Danio rerio pes – Pescadillo

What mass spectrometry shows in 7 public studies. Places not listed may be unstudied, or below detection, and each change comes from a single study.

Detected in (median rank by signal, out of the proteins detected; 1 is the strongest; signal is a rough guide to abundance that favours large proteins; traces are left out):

- PAC2 cells [#580 of 6400 (1 study)]
- retina [#680 of 1300 (1 study)]
- embryo [#2000 of 5700 (2 studies, 1800 to 2200)]
- liver [#2500 of 5200 (1 study)]
- larva [#2800 of 6000 (1 study)]
- larval trunk [#3000 of 5700 (1 study)]

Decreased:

- zebrafish PAC2 embryonic cell line cultured cells | day 14 (stationary phase) vs day 8 (exponential phase) | 2x (n=4)
- zebrafish PAC2 embryonic cell line cultured cells | day 28 (late stationary phase) vs day 4 (early exponential phase) | 3.3x (n=3)
- zebrafish PAC2 embryonic cell line cultured cells | day 18 (early stationary phase) vs day 7 (mid-exponential phase) | 2.8x (n=3)

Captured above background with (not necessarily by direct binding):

- BONCAT (DBCO-agarose click) pull-downs from whole zebrafish larvae | AHA-labeled (4 mM, 48 h) vs unlabeled control | 4.9x (n=3)